== Metabolite differences between son and mother bulbs of Corydalis yanhusuo at maturity ==

Corydalis yanhusuo produces a medicinal mother bulb from its original stem and son bulbs from rhizome axillary buds. Mature son and mother bulbs, collected from field plants in late April, were compared. Whole freeze-dried bulbs were profiled by targeted LC-MS/MS in positive ion mode.

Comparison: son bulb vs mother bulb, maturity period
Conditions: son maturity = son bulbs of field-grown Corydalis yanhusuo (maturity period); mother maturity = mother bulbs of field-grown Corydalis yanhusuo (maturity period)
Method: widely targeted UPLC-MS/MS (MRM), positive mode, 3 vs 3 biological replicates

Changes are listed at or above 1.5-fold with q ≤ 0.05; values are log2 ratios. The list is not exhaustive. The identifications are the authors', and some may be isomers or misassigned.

Of 381 compounds tested, 15 were higher and 23 lower in “son maturity” than in “mother maturity”.

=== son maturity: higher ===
metabolite	log2 fold change	same direction in	q
Deoxyadenosine	+1.6	3/3	0.02
2'-Deoxyinosine 5'-monophosphate	+1.6	3/3	0.03
Stachydrine	+1.3	3/3	0.04
Glutamic acid	+1.1	3/3	0.03
Quercetin 3-O-(4''-O-glucosyl)rhamnoside (tentative)	+1.0	3/3	0.03
Trigonelline	+1.0	3/3	0.02
Corycavidine	+0.9	3/3	0.03
Rankinidine	+0.9	3/3	0.04
Nantenine (tentative)	+0.9	3/3	0.02
LPC 15:0	+0.8	3/3	0.02
Valyl-leucine	+0.8	3/3	0.03
Yuanhunine	+0.8	3/3	0.02
11-Hydroxyrankinidine	+0.7	3/3	0.04
Glaucine	+0.7	3/3	0.03
LPC 16:1	+0.6	3/3	0.04

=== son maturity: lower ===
name	log2 fold change	same direction in	q
Cimicifugamide	-2.6	3/3	0.03
Dihydrochelerythrine	-2.0	3/3	0.04
Papaverine	-1.6	3/3	0.03
Methylsynephrine	-1.6	3/3	0.03
N-Feruloyltryptamine	-1.6	3/3	0.03
Dehydrodiscretamine (tentative)	-1.6	3/3	0.02
N-Feruloyl-3-methoxytyramine (tentative)	-1.5	3/3	0.04
Caffeoylagmatine	-1.5	3/3	0.03
N-trans-Feruloyl-3'-O-methyldopamine (tentative)	-1.5	3/3	0.03
N-cis-Feruloyl-3'-O-methyldopamine (tentative)	-1.5	3/3	0.03
Armepavine (tentative)	-1.4	3/3	0.04
Threose	-1.2	3/3	0.03
Phenylethanolamine	-1.2	3/3	0.03
Tyramine	-1.2	3/3	0.03
Homomethionine	-1.2	3/3	0.03
Tetrahydrocorysamine (tentative)	-1.1	3/3	0.02
Ornithine	-1.0	3/3	0.02
Corytenchirine	-0.9	3/3	0.02
Hydroprotopine	-0.8	3/3	0.03
5-Aminolevulinic acid	-0.7	3/3	0.03
Cryptopine (tentative)	-0.7	3/3	0.03
Allocryptopine (tentative)	-0.7	3/3	0.03
Protopine	-0.6	3/3	0.03

At maturity the two bulb types differ for relatively few compounds. Mother bulbs are higher in protopine-type alkaloids (protopine, allocryptopine, cryptopine, hydroprotopine) and in feruloyl amides. Son bulbs are slightly higher in aporphines such as glaucine and nantenine.